**Zfp37 (Zinc finger protein 37) in Rattus norvegicus**

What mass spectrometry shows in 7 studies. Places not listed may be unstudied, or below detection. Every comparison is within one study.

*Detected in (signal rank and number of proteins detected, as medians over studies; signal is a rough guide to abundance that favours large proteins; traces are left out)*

  neurointermediate lobe of pituitary — #2800 of 7400 (2 studies, 2200 to 3300)
  heart — #3100 of 6700 (1 study)
  INS-1E cells — #4400 of 10000 (1 study)
  hippocampus — #4600 of 7300 (2 studies, 3300 to 5800)

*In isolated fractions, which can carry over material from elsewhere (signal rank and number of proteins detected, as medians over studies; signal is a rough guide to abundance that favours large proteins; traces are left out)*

  INS-1E cells, nucleus — #1900 of 9300 (1 study)

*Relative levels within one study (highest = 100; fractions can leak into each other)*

  fractions of INS-1E cells: nucleus 100, membranes 37, whole 25, cytoplasm 4

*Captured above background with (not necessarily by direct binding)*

  streptavidin pull-downs of biotinylated proteins from neonatal rat ventricular cardiomyocytes expressing BioID2; Cypher-BioID2 pull-down vs BioID2 alone: 7.7x (n=3)

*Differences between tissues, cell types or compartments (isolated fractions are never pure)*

  Rattus norvegicus INS-1E cells; cytoplasm vs total lysate: 8.7x lower (n=3)
  Rattus norvegicus INS-1E cells; nucleus vs total lysate: 3.8x higher (n=3)